**PE P-18:0_19:1**

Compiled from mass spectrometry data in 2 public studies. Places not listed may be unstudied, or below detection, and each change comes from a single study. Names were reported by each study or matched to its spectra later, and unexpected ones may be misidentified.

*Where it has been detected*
Abram cells (Canis lupus familiaris); 1 study
Angus cells (Canis lupus familiaris); 1 study
Bliley cells (Canis lupus familiaris); 1 study
C2 cells (Canis lupus familiaris); 1 study
CML10C2 cells (Canis lupus familiaris); 1 study
CML6M cells (Canis lupus familiaris); 1 study
CMT12 cells (Canis lupus familiaris); 1 study
CMT27 cells (Canis lupus familiaris); 1 study
CTAC cells (Canis lupus familiaris); 1 study
Cindy-HSA cells (Canis lupus familiaris); 1 study
D17 cells (Canis lupus familiaris); 1 study
DH82 cells (Canis lupus familiaris); 1 study
Den-HSA cells (Canis lupus familiaris); 1 study
Gracie cells (Canis lupus familiaris); 1 study
HMPOS cells (Canis lupus familiaris); 1 study
Jones cells (Canis lupus familiaris); 1 study
Kinsey cells (Canis lupus familiaris); 1 study
McKinley cells (Canis lupus familiaris); 1 study
Nike cells (Canis lupus familiaris); 1 study
OS24 cells (Canis lupus familiaris); 1 study
OSA8 cells (Canis lupus familiaris); 1 study
PARKS cells (Canis lupus familiaris); 1 study
SB cells (Canis lupus familiaris); 1 study
STSA-1 cells (Canis lupus familiaris); 1 study
Tyler1 cells (Canis lupus familiaris); 1 study
Tyler2 cells (Canis lupus familiaris); 1 study
Yamane cells (Canis lupus familiaris); 1 study
CD8+ T cells (Mus musculus); 1 study

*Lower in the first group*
G6pd knockout vs G6pd control, in activated splenic naive CD8+ T cells from male C57BL/6J mice, cultured with anti-CD3, anti-CD28 and IL-2 for 24 h: 2-fold (n=3)